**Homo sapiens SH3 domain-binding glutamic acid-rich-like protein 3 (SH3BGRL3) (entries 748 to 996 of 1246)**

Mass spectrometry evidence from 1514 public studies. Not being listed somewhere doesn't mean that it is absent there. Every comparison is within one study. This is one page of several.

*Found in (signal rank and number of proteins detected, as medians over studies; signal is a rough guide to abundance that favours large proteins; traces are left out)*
• tumor	rank 2200 of 6200 (1 study)
• sperm	rank 1900 of 5000 (4 studies, 510 to 5500)
• giant cell tumor of bone cells	rank 2300 of 7000 (1 study)
• SK-N-BE(2) cells	rank 2300 of 6600 (2 studies, 1100 to 3400)
• OVCAR-8 cells	rank 2200 of 6300 (2 studies, 490 to 4000)
• midbrain organoids	rank 1900 of 4400 (2 studies, 1400 to 2300)
• urothelial cells (Homo sapiens with BK polyomavirus)	rank 2400 of 7500 (1 study)
• HAP1 cells	rank 2400 of 7200 (8 studies, middle half 1200 to 3100)
• SW480 and SW620 cells	rank 1700 of 3700 (1 study)
• left ventricle	rank 2000 of 5000 (5 studies, 600 to 4400)
• kidney tubulointerstitium	rank 2300 of 6800 (1 study)
• adrenal gland	rank 2300 of 6300 (3 studies, 1700 to 2400)
• right atrium	rank 2100 of 5200 (2 studies, 2000 to 2200)
• iPSC-derived retinal pigment epithelium	rank 2500 of 7600 (1 study)
• urothelial tumor cells	rank 1800 of 3700 (1 study)
• NALM-6 cells	rank 2600 of 8100 (1 study)
• T47D cells	rank 1900 of 4300 (4 studies, 490 to 2300)
• GSC456 glioblastoma stem cells	rank 2500 of 7000 (1 study)
• pleura	rank 2200 of 5500 (1 study)
• heart left ventricle	rank 1600 of 3100 (3 studies, 880 to 2300)
• KM12L4a cells	rank 2200 of 5600 (1 study)
• SNU-423 cells	rank 2400 of 6600 (1 study)
• myospheres	rank 1500 of 2500 (1 study)
• synovial membrane	rank 2500 of 7000 (1 study)
• HCT-15 cells	rank 2300 of 5900 (2 studies, 1100 to 3500)
• skeletal muscle fibers	rank 1500 of 2400 (1 study)
• skeletal muscle	rank 1600 of 2800 (8 studies, middle half 1400 to 2000)
• OV231 cells	rank 2600 of 7200 (1 study)
• MCF7-TR cells	rank 1700 of 3100 (1 study)
• A549 cells (Homo sapiens with Influenza A virus)	rank 2600 of 7100 (4 studies, 1300 to 3300)
• fibroblasts (Homo sapiens with Human betaherpesvirus 5)	rank 2600 of 6900 (1 study)
• H4 neuroglioma cells	rank 1900 of 3500 (1 study)
• urothelial tumoroids	rank 2000 of 3800 (1 study)
• glioblastoma stem cells	rank 1900 of 3400 (1 study)
• NIH:OVCAR-3 cells	rank 2300 of 4900 (1 study)
• ovarian clear cell carcinoma cells	rank 2600 of 6100 (1 study)
• MDA-MB-468 cells	rank 2400 of 5400 (4 studies, 1200 to 3500)
• retinal pigment epithelium	rank 2800 of 7100 (1 study)
• MOLT-4 cells	rank 2500 of 5600 (2 studies, 1900 to 3100)
• SNU-C5 cells (Homo sapiens with Escherichia coli)	rank 3200 of 9100 (1 study)
• neural stem cells	rank 3000 of 8400 (2 studies, 820 to 5200)
• A673 cells	rank 2600 of 6300 (1 study)
• PNT1A cells	rank 2400 of 5300 (1 study)
• T2 cells	rank 2300 of 4700 (1 study)
• hepatocytes	rank 2100 of 4100 (5 studies, 1000 to 2900)
• soleus muscle	rank 2300 of 4700 (2 studies, 1700 to 2900)
• SNU-C5 cells	rank 3000 of 8000 (1 study)
• 293T cells (Homo sapiens with Severe acute respiratory syndrome coronavirus 2)	rank 3000 of 7600 (1 study)
• Caco-2 cells (Homo sapiens with Severe acute respiratory syndrome coronavirus 2)	rank 2500 of 5100 (4 studies, 1300 to 2900)
• NCI-H1568 cells	rank 2900 of 7200 (1 study)
• C-28/I2 cells	rank 2200 of 3800 (1 study)
• HepAD38 cells	rank 2300 of 4400 (1 study)
• embryoid bodies	rank 3000 of 7200 (1 study)
• SeAx cells	rank 2100 of 3500 (1 study)
• iris	rank 1900 of 2800 (1 study)
• iPSC-derived neuronal cells	rank 3100 of 7600 (1 study)
• RERF-LC-KJ cells	rank 2000 of 3300 (1 study)
• ERα-CALUX cells	rank 2500 of 4700 (1 study)
• 92-1 cells	rank 2000 of 2900 (1 study)
• UPMD2 cells	rank 2100 of 3200 (1 study)
• A549-hACE2 cells (Homo sapiens with Severe acute respiratory syndrome coronavirus 2)	rank 3000 of 6700 (1 study)
• Huh7 cells (Homo sapiens with SARS coronavirus)	rank 3000 of 6500 (1 study)
• 293T cells	rank 3300 of 7600 (1 study)
• Huh7 cells (Homo sapiens with MERS coronavirus)	rank 3100 of 6900 (1 study)
• A549-hACE2 cells	rank 3100 of 6700 (1 study)
• proximal tubular epithelial cells	rank 3100 of 6400 (1 study)
• bladder cancer cell lines	rank 2700 of 4900 (1 study)
• OMM2.3 cells	rank 2200 of 3300 (1 study)
• BT-20 cells	rank 3100 of 6000 (2 studies, 650 to 5600)
• naive pluripotent stem cells	rank 2600 of 4300 (1 study)
• LS180 cells	rank 4200 of 11000 (1 study)
• HaCaT cells (Homo sapiens with Human alphaherpesvirus 1)	rank 3100 of 5800 (1 study)
• Ishikawa cells	rank 3300 of 6800 (1 study)
• PEO1 cells	rank 3200 of 6300 (1 study)
• A549 cells (Homo sapiens with Human adenovirus C serotype 5)	rank 3100 of 5600 (1 study)
• cancer cell lines	rank 3500 of 6600 (1 study)
• 1BR3-hTERT cells	rank 3800 of 7400 (1 study)
• blastocyst	rank 3300 of 5800 (1 study)
• KYSE-270 cells	rank 4000 of 8300 (1 study)
• testis	rank 3300 of 5700 (1 study)
• TIG-3 cells	rank 3600 of 6700 (1 study)
• OCI-Ly1 cells	rank 4000 of 7900 (1 study)
• Mast97 cells	rank 4200 of 8700 (1 study)
• SK-N-BE(2) cells (Homo sapiens with Human alphaherpesvirus 3)	rank 3400 of 5600 (1 study)
• cervical squamous cell carcinoma cells	rank 3600 of 6300 (1 study)
• SCaBER cells	rank 3300 of 5400 (1 study)
• Hep3B2.1-7 cells	rank 3700 of 6600 (1 study)
• TT cells	rank 4100 of 8100 (1 study)
• KCNR cells	rank 4300 of 8700 (1 study)
• MAST109 cells	rank 4400 of 8700 (1 study)
• SU.86.86 cells	rank 4300 of 7900 (1 study)
• MDA-MB-231-LM2 cells	rank 3800 of 5600 (1 study)
• D283 Med cells	rank 5000 of 9600 (1 study)
• RC-K8 cells	rank 4600 of 7800 (1 study)
• MCF7 and T47D cells	rank 4600 of 7400 (1 study)
• LM2 cells	rank 4700 of 7400 (1 study)
• A549 cells (Homo sapiens with Simian adenovirus Y25 with Severe acute respiratory syndrome coronavirus 2)	rank 4400 of 6400 (1 study)

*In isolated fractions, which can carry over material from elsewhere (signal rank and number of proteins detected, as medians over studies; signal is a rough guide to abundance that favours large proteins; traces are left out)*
• MDA-MB-231 cells, membranes	rank 21 of 4300 (1 study)
• monocyte-derived macrophages, culture medium	rank 10 of 930 (1 study)
• engineered vascular tissue, soluble extract	rank 40 of 8100 (1 study)
• THP-1 macrophages, culture medium	rank 30 of 820 (2 studies, 17 to 42)
• MDA-MB-231 cells, cytosol	rank 91 of 4200 (1 study)
• MHCC97L cells, culture medium	rank 47 of 1100 (1 study)
• MEG-01 cells, secretome	rank 74 of 2300 (1 study)
• pancreatic stellate cells, culture medium	rank 72 of 2100 (1 study)
• HL-60 cells, culture medium	rank 17 of 110 (1 study)
• foreskin fibroblasts, cytoplasm	rank 130 of 5900 (1 study)
• bone marrow mesenchymal stem cells, culture medium	rank 52 of 870 (1 study)
• iPSC-derived motor neurons, synaptosomes	rank 100 of 3300 (1 study)
• platelets, secretome	rank 79 of 1900 (1 study)
• neutrophils, neutrophil extracellular traps	rank 46 of 640 (1 study)
• mesenchymal stromal cells, extracellular vesicles	rank 88 of 2200 (1 study)
• circulating angiogenic cells, culture medium	rank 64 of 1100 (1 study)
• adipose-derived mesenchymal stromal cells, culture medium	rank 130 of 3500 (2 studies, 110 to 150)
• bone marrow mesenchymal stromal cells, culture medium	rank 78 of 1100 (2 studies, 53 to 100)
• pancreatic ductal adenocarcinoma cells, secretome	rank 140 of 3100 (1 study)
• UL3 cells, acid-soluble proteins	rank 51 of 340 (1 study)
• Capan-2 cells, culture medium	rank 67 of 560 (1 study)
• neutrophils, cytosol	rank 96 of 980 (2 studies, 83 to 110)
• myotubes, culture medium	rank 160 of 2500 (1 study)
• Jurkat cells, extracellular vesicles	rank 220 of 4600 (1 study)
• iPSC-derived astrocytes, extracellular vesicles	rank 200 of 3600 (1 study)
• activated naive B cells, cytoplasm	rank 79 of 560 (1 study)
• LS1034 cells, culture medium	rank 260 of 5700 (1 study)
• BxPC-3 cells, culture medium	rank 180 of 2600 (1 study)
• glioblastoma cells, culture medium	rank 170 of 2400 (1 study)
• N/TERT keratinocytes, culture medium	rank 98 of 740 (1 study)
• dental pulp stem cells, culture medium	rank 180 of 2300 (1 study)
• HUVEC, extracellular vesicles (Homo sapiens with Zika virus)	rank 97 of 660 (1 study)
• ASC52telo cells, extracellular vesicles	rank 240 of 3700 (1 study)
• stem cells from human exfoliated deciduous teeth, culture medium	rank 180 of 2100 (1 study)
• mesenchymal stem cells, culture medium	rank 120 of 950 (1 study)
• breast cancer cell lines, culture medium	rank 160 of 1500 (1 study)
• HepaRG cells, culture medium	rank 110 of 640 (1 study)
• THP-1 cells, culture medium	rank 190 of 2000 (1 study)
• HT-29 cells, culture medium	rank 200 of 2200 (1 study)
• IMR-90 cells, soluble fraction	rank 370 of 7100 (1 study)
• iPSC-derived astrocytes, extracellular vesicles (Homo sapiens with JC polyomavirus)	rank 280 of 3600 (1 study)
• SW480 cells, culture medium	rank 290 of 3700 (2 studies, 150 to 440)
• PANC-1 cells, culture medium	rank 260 of 2800 (1 study)
• platelets, extracellular vesicles	rank 120 of 570 (2 studies, 40 to 200)
• adipocytes, culture medium	rank 200 of 1600 (1 study)
• hippocampus, RIPA buffer extract	rank 340 of 4200 (1 study)
• dermal fibroblasts, culture medium	rank 200 of 1500 (2 studies, 120 to 280)
• endothelial cells, soluble fraction	rank 120 of 530 (1 study)
• LoVo cells, culture medium	rank 250 of 2100 (1 study)
• blood plasma, perchloric acid-soluble fraction	rank 140 of 660 (1 study)
• WI-26 fibroblasts, culture medium	rank 240 of 2000 (1 study)
• blood, depleted of abundant proteins	rank 180 of 1100 (1 study)
• articular cartilage explants, culture medium	rank 120 of 460 (1 study)
• regulatory T cells, extracellular vesicles	rank 160 of 840 (1 study)
• amniotic epithelial cells, culture medium	rank 170 of 890 (1 study)
• blood plasma, extracellular vesicles	rank 170 of 830 (5 studies, 73 to 630)
• amniotic mesenchymal stem cells, culture medium	rank 180 of 970 (1 study)
• HS-5 cells, culture medium	rank 260 of 1900 (1 study)
• fibroblasts, culture medium	rank 220 of 1300 (1 study)
• trophectoderm stem cells, extracellular vesicles	rank 290 of 2300 (1 study)
• AGS cells, extracellular vesicles (Homo sapiens with Helicobacter pylori)	rank 240 of 1600 (1 study)
• CD4+ T cells, extracellular vesicles	rank 200 of 1000 (1 study)
• adipose-derived stem cells, culture medium	rank 170 of 700 (1 study)
• hippocampus, lysis buffer extract	rank 420 of 4300 (1 study)
• vascular smooth muscle cells, extracellular vesicles	rank 410 of 3900 (1 study)
• MIA PaCa-2 cells, soluble fraction	rank 300 of 2000 (1 study)
• frontal cortex, aggregate-depleted supernatant	rank 260 of 1500 (1 study)
• AGS cells, extracellular vesicles	rank 260 of 1400 (1 study)
• urine, extracellular vesicles	rank 360 of 2700 (3 studies, 130 to 580)
• BEAS-2B cells, cytoplasm	rank 430 of 3800 (1 study)
• cancer-associated fibroblasts, culture medium	rank 450 of 4100 (1 study)
• blood plasma, depleted of abundant proteins	rank 260 of 1300 (6 studies, 130 to 750)
• MIA PaCa-2 cells, culture medium	rank 370 of 2600 (2 studies, 280 to 450)
• MDA-MB-231 cells, culture medium	rank 320 of 2000 (3 studies, 180 to 820)
• leukocyte- and platelet-rich fibrin, culture medium	rank 220 of 900 (1 study)
• HaCaT cells, culture medium	rank 270 of 1300 (1 study)
• fibroblasts, mitochondria-enriched membranes	rank 420 of 3100 (1 study)
• engineered vascular tissue, ECM-enriched extract (guanidine)	rank 680 of 7800 (1 study)
• apoptotic bodies, extracellular vesicles	rank 370 of 2200 (1 study)
• fibroblasts, cytosol	rank 620 of 6100 (1 study)
• fibroblasts, cytosol (Homo sapiens with Murine respirovirus)	rank 630 of 5900 (1 study)
• colorectal cancer cell lines, culture medium	rank 530 of 4100 (1 study)
• seminal plasma, extracellular vesicles	rank 390 of 2200 (1 study)
• HL-60 cells, nucleus	rank 360 of 1900 (1 study)
• brain microvascular endothelial cells, culture medium	rank 350 of 1700 (1 study)
• bone marrow, extracellular vesicles	rank 270 of 950 (1 study)
• iPSC-derived astrocytes, culture medium	rank 490 of 3100 (1 study)
• NLF cells, plasma membrane	rank 580 of 4300 (1 study)
• lung cancer cell lines, culture medium	rank 580 of 4100 (1 study)
• KG-1a cells, SMA-resistant membranes	rank 470 of 2700 (1 study)
• amniotic fluid, depleted of abundant proteins (Homo sapiens with Human cytomegalovirus)	rank 280 of 960 (1 study)
• NBL-S cells, plasma membrane	rank 660 of 4800 (1 study)
• MCF10A cells, extracellular vesicles	rank 440 of 2100 (1 study)
• MDA-MB-231 cells, extracellular vesicles	rank 440 of 2100 (2 studies, 390 to 500)
• cardiac progenitor cells, extracellular vesicles	rank 360 of 1300 (1 study)
• U937 cells, culture medium	rank 450 of 2100 (1 study)
• HT-29 cells, extracellular vesicles	rank 480 of 2300 (1 study)
• HCT116 cells, culture medium	rank 500 of 2400 (2 studies, 410 to 580)
• NB-EBC1 cells, plasma membrane	rank 720 of 5000 (1 study)
• stomach, ultrafiltrate below 10 kDa	rank 430 of 1700 (1 study)
• 3D bone model, culture medium	rank 510 of 2300 (1 study)
• liver, RIPA-insoluble fraction	rank 450 of 1600 (1 study)
• colorectal cancer organoids, culture medium	rank 700 of 3700 (1 study)
• BEAS-2B cells, nucleus	rank 700 of 3600 (1 study)
• keratinocytes, culture medium	rank 480 of 1600 (1 study)
• neuroblastoma xenograft, plasma membrane	rank 800 of 4400 (1 study)
• HPDE cells, culture medium	rank 540 of 2000 (1 study)
• virions (Human betaherpesvirus 5 with Homo sapiens)	rank 670 of 2800 (1 study)
• Caco-2 cells, culture medium	rank 630 of 2200 (1 study)
• MDA-MB-231 cells, sheddome supernatant	rank 610 of 2100 (1 study)
• ascites, extracellular vesicles	rank 740 of 2900 (1 study)
• 16HBE14o- cells, microvesicles (Homo sapiens with Mycobacteroides abscessus)	rank 920 of 4500 (1 study)
• foreskin fibroblasts, nucleus	rank 930 of 4500 (1 study)
• HCT116 cells, cytoplasm	rank 800 of 3200 (1 study)
• amniotic fluid, extracellular vesicles	rank 730 of 2600 (2 studies, 540 to 910)
• MDS-L cells, nucleus	rank 710 of 2400 (1 study)
• MDA-MB-231 cells, nucleus	rank 1000 of 4600 (1 study)
• pancreatic cancer cell lines, culture medium	rank 990 of 4100 (1 study)
• HEK293 cells, nucleoplasm	rank 980 of 4000 (1 study)
• SK-N-BE(2)-C cells, plasma membrane	rank 1100 of 4900 (1 study)
• SH-SY5Y cells, plasma membrane	rank 1100 of 4600 (1 study)
• HBEC34-KT cells, culture medium	rank 1200 of 5000 (1 study)
• spinal cord, synaptoneurosomes	rank 1200 of 5500 (1 study)
• BLaER1 cells, chromatin	rank 1200 of 4800 (1 study)
• 16HBE14o- cells, microvesicles	rank 1100 of 3800 (1 study)
• IMR-5 cells, plasma membrane	rank 1200 of 4500 (1 study)
• retina, lysis buffer extract	rank 1200 of 4400 (1 study)
• brain white matter, myelin	rank 1400 of 4600 (1 study)
• HEK293F cells, cytoplasm	rank 1600 of 5700 (1 study)
• cerebral cortex, synaptoneurosomes	rank 1600 of 5400 (1 study)
• IMR-90 cells, insoluble fraction	rank 1900 of 7300 (1 study)

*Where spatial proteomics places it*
• cytosol	U2OS cells, NCI-H2009 cells, Flp-In 293 cells, HFFF2 cells, HEK293 cells, SGBS adipocytes, SGBS preadipocytes, THP-1 cells, iNeurons, CFBE41o- cells, A549 cells
• cytoplasm	MRC-5 cells, fibroblasts

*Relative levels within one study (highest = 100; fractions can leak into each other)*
• haematopoietic and lymphoid cancer cell lines 100, autonomic ganglia cancer cell lines 73, thyroid cancer cells 61, skin cancer cell lines 51, down to bone cancer cell lines 19
• HBMEC/ciB cells plasma membrane 100, HBMEC/ciB cells crude membranes 97, hCMEC/D3 cells crude membranes 45, hCMEC/D3 cells plasma membrane 43
• HCC70 cells 100, BT-549 cells 83, HCC1569 cells 67, HCC1954 cells 63, down to LCC2 cells 43
• MDA-MB-157 cells 100, SUM149PT cells 72, HCC1143 cells 71, CAL-51 cells 67, down to T47D cells 40
• MDA-MB-231 cells 100, BT-549 cells 88, MDA-MB-468 cells 70, HCC1937 cells 69, down to HCC1599 cells 46
• cortical neurons 100, neural progenitor cells 75, induced pluripotent stem cells 28
• Kupffer cells 100, hepatic stellate cells 26, liver sinusoidal endothelial cells 20
• foreskin fibroblasts 100, embryoid bodies 29, induced pluripotent stem cells 17
• HT-29 cells 100, RKO cells 26, induced pluripotent stem cells 18
• foreskin fibroblasts 100, embryoid bodies 35, embryonic stem cells 30
• foreskin fibroblasts 100, embryoid bodies 38, embryonic stem cells 31
• ECRF24 cells 100, Caki-1 cells 45, Caki-2 cells 45, A-498 cells 42, down to ACHN cells 29
• UT-7 cells 100, KG-1a cells 95, HEL92.1.7 cells 85, ME-1 cells 83, down to ML-2 cells 13
• A375 cells 100, RPMI-7951 cells 75, G-361 cells 67, SK-MEL-3 cells 63, down to SH-4 cells 28
• TALL-104 cells 100, CCRF-HSB-2 cells 55, MOLT-16 cells 47, KOPN-8 cells 45, down to KARPAS-45 cells 22
• COR-L24 cells 100, KYSE-270 cells 14, TT cells 13, SU.86.86 cells 13
• foreskin fibroblasts 100, 2102Ep cells 21, embryonic stem cells 9
• fractions of trophectoderm stem cells: extracellular vesicles 100, whole 52
• SK-N-AS cells 100, CAL-33 cells 68, Jurkat cells 47, HEK293T cells 8